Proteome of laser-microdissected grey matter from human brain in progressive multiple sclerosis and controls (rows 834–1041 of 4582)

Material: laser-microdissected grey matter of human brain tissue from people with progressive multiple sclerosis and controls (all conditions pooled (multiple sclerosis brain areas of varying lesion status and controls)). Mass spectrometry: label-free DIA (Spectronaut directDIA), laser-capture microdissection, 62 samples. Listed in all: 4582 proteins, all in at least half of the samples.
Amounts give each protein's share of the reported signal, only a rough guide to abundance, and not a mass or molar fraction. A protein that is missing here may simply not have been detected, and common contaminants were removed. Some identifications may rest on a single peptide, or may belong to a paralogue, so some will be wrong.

WDR7 (WD repeat-containing protein 7) [Q9Y4E6]: 0.018%; VAPB (Vesicle-associated membrane protein-associated protein B/C) [O95292]: 0.018%; PGLS (6-phosphogluconolactonase) [O95336]: 0.018%; ACADM (Medium-chain specific acyl-CoA dehydrogenase, mitochondrial) [P11310]: 0.018%; PCCB (Propionyl-CoA carboxylase beta chain, mitochondrial) [P05166]: 0.018%; ACLY (ATP-citrate synthase) [P53396]: 0.018%; RBMX (RNA-binding motif protein, X chromosome) [P38159]: 0.018%; RPS4X (Small ribosomal subunit protein eS4, X isoform) [P62701]: 0.018%; RPS9 (Small ribosomal subunit protein uS4) [P46781]: 0.018%; RPL7A (Large ribosomal subunit protein eL8) [P62424]: 0.018%; OGDH (2-oxoglutarate dehydrogenase complex component E1) [E9PCR7]: 0.018%; ELAVL4 (ELAV-like protein 4) [P26378]: 0.018%; CADM1 (Cell adhesion molecule 1) [Q9BY67]: 0.018%; ERMN (Ermin) [Q8TAM6]: 0.018%; GMFB (Glia maturation factor beta) [P60983]: 0.018%; OGDHL (2-oxoglutarate dehydrogenase-like, mitochondrial) [Q9ULD0]: 0.018%; RPL11 (Large ribosomal subunit protein uL5) [P62913]: 0.018%; PCP4 (Calmodulin regulator protein PCP4) [P48539]: 0.018%.
DHX9 (ATP-dependent RNA helicase A) [Q08211]: 0.018%; SERPINA3 (Alpha-1-antichymotrypsin) [P01011]: 0.018%; WASF1 (Actin-binding protein WASF1) [Q92558]: 0.018%; CYC1 (Cytochrome c1, heme protein, mitochondrial) [P08574]: 0.018%; HNRNPM (Heterogeneous nuclear ribonucleoprotein M) [P52272]: 0.018%; ARL8A (ADP-ribosylation factor-like protein 8A) [Q96BM9]: 0.018%; RASAL2 (Ras GTPase-activating protein nGAP) [Q9UJF2]: 0.018%; SYT7 (Synaptotagmin-7) [O43581]: 0.017%; EPHX1 (Epoxide hydrolase 1) [P07099]: 0.017%; TRAP1 (Heat shock protein 75 kDa, mitochondrial) [Q12931]: 0.017%; EPS15L1 (Epidermal growth factor receptor substrate 15-like 1) [Q9UBC2]: 0.017%; TLN1 (Talin-1) [Q9Y490]: 0.017%; TMPO (Lamina-associated polypeptide 2, isoforms beta/gamma) [P42167]: 0.017%; ACTR1A (Alpha-centractin) [P61163]: 0.017%; COX7A2L (Cytochrome c oxidase subunit 7A2-like, mitochondrial) [O14548]: 0.017%; RPL13 (Large ribosomal subunit protein eL13) [P26373]: 0.017%; SYNJ1 (Synaptojanin-1) [O43426]: 0.017%; ABR (Active breakpoint cluster region-related protein) [Q12979]: 0.017%.
SERPINA1 [A0A024R6I7]: 0.017%; AFG3L2 (Mitochondrial inner membrane m-AAA protease component AFG3L2) [Q9Y4W6]: 0.017%; NDUFA8 (NADH dehydrogenase [ubiquinone] 1 alpha subcomplex subunit 8) [P51970]: 0.017%; DMTN (Dematin) [Q08495]: 0.017%; ATP6AP2 (Renin receptor) [O75787]: 0.017%; ARHGAP1 (Rho GTPase-activating protein 1) [Q07960]: 0.017%; KHSRP (Far upstream element-binding protein 2) [Q92945]: 0.017%; SNX12 (Sorting nexin-12) [Q9UMY4]: 0.017%; DCTN3 (Dynactin subunit 3) [O75935]: 0.017%; HPCAL4 (Hippocalcin-like protein 4) [Q9UM19]: 0.017%; TGM2 (Protein-glutamine gamma-glutamyltransferase 2) [P21980]: 0.017%; MAP2K7 (Dual specificity mitogen-activated protein kinase kinase 7) [O14733]: 0.017%; MPP2 (MAGUK p55 subfamily member 2) [Q14168]: 0.017%; RHOA (Transforming protein RhoA) [P61586]: 0.017%; TOLLIP (Toll-interacting protein) [Q9H0E2]: 0.017%; DLG2 (Discs large MAGUK scaffold protein 2) [B7Z2T4]: 0.017%; MYO18A (Unconventional myosin-XVIIIa) [Q92614]: 0.017%; RPL31 (Large ribosomal subunit protein eL31) [P62899]: 0.017%.
PC (Pyruvate carboxylase, mitochondrial) [P11498]: 0.017%; SCN2A (Sodium channel protein type 2 subunit alpha) [Q99250]: 0.017%; DMXL2 (DmX-like protein 2) [Q8TDJ6]: 0.017%; STOML2 (Stomatin-like protein 2, mitochondrial) [Q9UJZ1]: 0.017%; PA2G4 (Proliferation-associated protein 2G4) [Q9UQ80]: 0.017%; GPX4 (Phospholipid hydroperoxide glutathione peroxidase GPX4) [P36969]: 0.017%; ACAT2 (Acetyl-CoA acetyltransferase, cytosolic) [Q9BWD1]: 0.017%; GIT1 (ARF GTPase-activating protein GIT1) [Q9Y2X7]: 0.017%; BLVRB (Flavin reductase (NADPH)) [P30043]: 0.017%; HYOU1 (Hypoxia up-regulated protein 1) [Q9Y4L1]: 0.017%; LIN7A (Protein lin-7 homolog A) [O14910]: 0.017%; ARL6IP5 (PRA1 family protein 3) [O75915]: 0.017%; MAT2B (Methionine adenosyltransferase 2 subunit beta) [Q9NZL9]: 0.017%; RPS16 (Small ribosomal subunit protein uS9) [P62249]: 0.017%; DYNC1I1 (Cytoplasmic dynein 1 intermediate chain 1) [O14576]: 0.017%; TPT1 (Translationally-controlled tumor protein) [P13693]: 0.017%; ACOT9 (Acyl-coenzyme A thioesterase 9, mitochondrial) [Q9Y305]: 0.017%; ALDH1L1 (Cytosolic 10-formyltetrahydrofolate dehydrogenase) [O75891]: 0.017%.
OPA1 (Dynamin-like GTPase OPA1, mitochondrial) [O60313]: 0.017%; IARS2 (Isoleucine--tRNA ligase, mitochondrial) [Q9NSE4]: 0.017%; PDE2A (cGMP-dependent 3',5'-cyclic phosphodiesterase) [O00408]: 0.017%; LANCL2 (LanC-like protein 2) [Q9NS86]: 0.017%; WBP2 (WW domain-binding protein 2) [Q969T9]: 0.017%; RPL38 (Large ribosomal subunit protein eL38) [P63173]: 0.017%; TPPP3 (Tubulin polymerization-promoting protein family member 3) [Q9BW30]: 0.016%; PYGM (Glycogen phosphorylase, muscle form) [P11217]: 0.016%; PPP3CB (Serine/threonine-protein phosphatase 2B catalytic subunit beta isoform) [P16298]: 0.016%; GABARAPL2 (Gamma-aminobutyric acid receptor-associated protein-like 2) [P60520]: 0.016%; CNTNAP2 (Contactin-associated protein-like 2) [Q9UHC6]: 0.016%; CAP1 (Adenylyl cyclase-associated protein 1) [Q01518]: 0.016%; BLMH (Bleomycin hydrolase) [Q13867]: 0.016%; CAPZA1 (F-actin-capping protein subunit alpha-1) [P52907]: 0.016%; SNTA1 (Alpha-1-syntrophin) [Q13424]: 0.016%; MAP2K4 (Dual specificity mitogen-activated protein kinase kinase 4) [P45985]: 0.016%; LAMP2 (Lysosome-associated membrane glycoprotein 2) [P13473]: 0.016%; TPD52 (Tumor protein D52) [P55327]: 0.016%.
ADH5 (Alcohol dehydrogenase class-3) [P11766]: 0.016%; CORO1C (Coronin-1C) [Q9ULV4]: 0.016%; CALB2 (Calretinin) [P22676]: 0.016%; SORBS1 (Sorbin and SH3 domain-containing protein 1) [Q9BX66]: 0.016%; NDRG1 (Protein NDRG1) [Q92597]: 0.016%; CAT (Catalase) [P04040]: 0.016%; MECP2 (Methyl-CpG-binding protein 2) [P51608]: 0.016%; DTD1 (D-aminoacyl-tRNA deacylase 1) [Q8TEA8]: 0.016%; GNG12 (Guanine nucleotide-binding protein G(I)/G(S)/G(O) subunit gamma-12) [Q9UBI6]: 0.016%; ASRGL1 (Isoaspartyl peptidase/L-asparaginase) [Q7L266]: 0.016%; NPTX1 (Neuronal pentraxin-1) [Q15818]: 0.016%; ARL3 (ADP-ribosylation factor-like protein 3) [P36405]: 0.016%; HINT1 (Adenosine 5'-monophosphoramidase HINT1) [P49773]: 0.016%; PI4KA (Phosphatidylinositol 4-kinase alpha) [P42356]: 0.016%; MAN2C1 (Alpha-mannosidase 2C1) [Q9NTJ4]: 0.016%; EWSR1 (RNA-binding protein EWS) [Q01844]: 0.016%; EEF1D (Elongation factor 1-delta) [P29692]: 0.016%; SUMO3 (Small ubiquitin-related modifier 3) [P55854]: 0.016%.
PRKCSH (Glucosidase 2 subunit beta) [K7ELL7]: 0.016%; NDUFS2 (NADH dehydrogenase [ubiquinone] iron-sulfur protein 2, mitochondrial) [O75306]: 0.016%; PSMA5 (Proteasome subunit alpha type-5) [P28066]: 0.016%; BLVRA (Biliverdin reductase A) [P53004]: 0.016%; HERC2 (E3 ubiquitin-protein ligase HERC2) [O95714]: 0.016%; PLXNA4 (Plexin-A4) [Q9HCM2]: 0.016%; PPA1 (Inorganic pyrophosphatase) [Q15181]: 0.016%; NDUFAB1 (Acyl carrier protein, mitochondrial) [O14561]: 0.016%; NDUFS6 (NADH dehydrogenase [ubiquinone] iron-sulfur protein 6, mitochondrial) [O75380]: 0.016%; NAGK (N-acetyl-D-glucosamine kinase) [Q9UJ70]: 0.016%; NDUFS5 (NADH dehydrogenase [ubiquinone] iron-sulfur protein 5) [O43920]: 0.016%; ARF4 (ADP ribosylation factor 4) [C9JAK5]: 0.016%; GRIA2 (Glutamate receptor 2) [P42262]: 0.015%; TF (Serotransferrin) [P02787]: 0.015%; RAB6B (Ras-related protein Rab-6B) [Q9NRW1]: 0.015%; PHPT1 (14 kDa phosphohistidine phosphatase) [Q9NRX4]: 0.015%; SGTB (Small glutamine-rich tetratricopeptide repeat-containing protein beta) [Q96EQ0]: 0.015%; CRYL1 (Lambda-crystallin homolog) [Q9Y2S2]: 0.015%.
CST3 (Cystatin-C) [P01034]: 0.015%; CPLX2 (Complexin-2) [Q6PUV4]: 0.015%; IQSEC1 (IQ motif and Sec7 domain ArfGEF 1) [A0A3B3IRZ4]: 0.015%; PPT1 (Palmitoyl-protein thioesterase 1) [P50897]: 0.015%; HIBADH (3-hydroxyisobutyrate dehydrogenase, mitochondrial) [P31937]: 0.015%; PPP2R2A (Serine/threonine-protein phosphatase 2A 55 kDa regulatory subunit B alpha isoform) [P63151]: 0.015%; FKBP4 (Peptidyl-prolyl cis-trans isomerase FKBP4) [Q02790]: 0.015%; KLK6 (Kallikrein-6) [Q92876]: 0.015%; BANF1 (Barrier-to-autointegration factor) [O75531]: 0.015%; ENDOD1 (Endonuclease domain-containing 1 protein) [O94919]: 0.015%; SNU13 (NHP2-like protein 1) [A0A3B3IUA2]: 0.015%; RPL4 (Large ribosomal subunit protein uL4) [P36578]: 0.015%; ATIC (Bifunctional purine biosynthesis protein ATIC) [P31939]: 0.015%; ROGDI (Protein rogdi homolog) [Q9GZN7]: 0.015%; MYH10 (Myosin-10) [P35580]: 0.015%; PIP4K2B (Phosphatidylinositol 5-phosphate 4-kinase type-2 beta) [P78356]: 0.015%; FGB (Fibrinogen beta chain) [P02675]: 0.015%; S100A9 (Protein S100-A9) [P06702]: 0.015%.
DCTN1 (Dynactin subunit 1) [Q14203]: 0.015%; VPS29 (Vacuolar protein sorting-associated protein 29) [Q9UBQ0]: 0.015%; MACROH2A1 (Core histone macro-H2A.1) [O75367]: 0.015%; MSN (Moesin) [P26038]: 0.015%; REPS2 (RalBP1-associated Eps domain-containing protein 2) [Q8NFH8]: 0.015%; SRP68 (Signal recognition particle subunit SRP68) [Q9UHB9]: 0.015%; CLTCL1 (Clathrin heavy chain 2) [P53675]: 0.015%; CHCHD3 (Coiled-coil-helix-coiled-coil-helix domain containing 3) [C9JRZ6]: 0.015%; RHOB (Rho-related GTP-binding protein RhoB) [P62745]: 0.015%; PDLIM5 (PDZ and LIM domain protein 5) [Q96HC4]: 0.015%; TOM1L2 (TOM1-like protein 2) [Q6ZVM7]: 0.015%; SYT2 (Synaptotagmin-2) [Q8N9I0]: 0.015%; COX7A1 (Cytochrome c oxidase subunit 7A1, mitochondrial) [P24310]: 0.015%; RPS8 (Small ribosomal subunit protein eS8) [P62241]: 0.015%; PYGL (Glycogen phosphorylase, liver form) [P06737]: 0.015%; PTGDS (Prostaglandin-H2 D-isomerase) [P41222]: 0.014%; NIPSNAP1 (Protein NipSnap homolog 1) [Q9BPW8]: 0.014%; TMEM256 (Transmembrane protein 256) [Q8N2U0]: 0.014%.
PCSK2 (Neuroendocrine convertase 2) [P16519]: 0.014%; VAPA (Vesicle-associated membrane protein-associated protein A) [Q9P0L0]: 0.014%; AGK (Acylglycerol kinase, mitochondrial) [Q53H12]: 0.014%; EPPK1 (Epiplakin) [P58107]: 0.014%; SPTBN2 (Spectrin beta chain, non-erythrocytic 2) [O15020]: 0.014%; CPNE4 (Copine-4) [Q96A23]: 0.014%; LAP3 (Cytosol aminopeptidase) [P28838]: 0.014%; SLC2A3 (Solute carrier family 2, facilitated glucose transporter member 3) [P11169]: 0.014%; PFDN1 (Prefoldin subunit 1) [O60925]: 0.014%; PITHD1 (PITH domain-containing protein 1) [Q9GZP4]: 0.014%; BDH1 (D-beta-hydroxybutyrate dehydrogenase, mitochondrial) [Q02338]: 0.014%; SRPK2 (SRSF protein kinase 2) [P78362]: 0.014%; MGST1 (Microsomal glutathione S-transferase 1) [P10620]: 0.014%; STAT1 (Signal transducer and activator of transcription 1-alpha/beta) [P42224]: 0.014%; SAMM50 (Sorting and assembly machinery component 50 homolog) [Q9Y512]: 0.014%; ME3 (NADP-dependent malic enzyme, mitochondrial) [Q16798]: 0.014%; NIT2 (Omega-amidase NIT2) [Q9NQR4]: 0.014%; CAPN1 (Calpain-1 catalytic subunit) [P07384]: 0.014%.
IGHA2 (Immunoglobulin heavy constant alpha 2 (A2m marker)) [A0A0G2JMB2]: 0.014%; SLC30A3 (Probable proton-coupled zinc antiporter SLC30A3) [Q99726]: 0.014%; RACK1 (Small ribosomal subunit protein RACK1) [P63244]: 0.014%; NANS (N-acetylneuraminate-9-phosphate synthase) [Q9NR45]: 0.014%; DIRAS2 (GTP-binding protein Di-Ras2) [Q96HU8]: 0.014%; CORO2B (Coronin-2B) [Q9UQ03]: 0.014%; GAPVD1 (GTPase-activating protein and VPS9 domain-containing protein 1) [Q14C86]: 0.014%; NCL (Nucleolin) [P19338]: 0.014%; GJA1 (Gap junction alpha-1 protein) [P17302]: 0.014%; PHYHIP (Phytanoyl-CoA hydroxylase-interacting protein) [Q92561]: 0.014%; AKR1A1 (Aldo-keto reductase family 1 member A1) [P14550]: 0.014%; PFKL (ATP-dependent 6-phosphofructokinase, liver type) [P17858]: 0.014%; HNRNPDL (Heterogeneous nuclear ribonucleoprotein D-like) [O14979]: 0.014%; SUB1 (Activated RNA polymerase II transcriptional coactivator p15) [P53999]: 0.014%; KPNA6 (Importin subunit alpha-7) [O60684]: 0.014%; RANBP1 (Ran-specific GTPase-activating protein) [P43487]: 0.014%; RHOT1 (Mitochondrial Rho GTPase 1) [Q8IXI2]: 0.014%; NTRK2 (BDNF/NT-3 growth factors receptor) [Q16620]: 0.014%.
SCARB2 (Lysosome membrane protein 2) [Q14108]: 0.014%; VTA1 (Vacuolar protein sorting-associated protein VTA1 homolog) [Q9NP79]: 0.014%; DNAJB2 (DnaJ homolog subfamily B member 2) [P25686]: 0.014%; COL6A2 (Collagen alpha-2(VI) chain) [P12110]: 0.014%; KIAA1217 (Sickle tail protein homolog) [Q5T5P2]: 0.014%; PSME1 (Proteasome activator complex subunit 1) [Q06323]: 0.014%; RAB37 (small monomeric GTPase) [B7Z3L0]: 0.014%; PSMA4 (Proteasome subunit alpha type-4) [P25789]: 0.014%; VMA21 (Vacuolar ATPase assembly integral membrane protein VMA21) [Q3ZAQ7]: 0.014%; CDC37 (Hsp90 co-chaperone Cdc37) [Q16543]: 0.014%.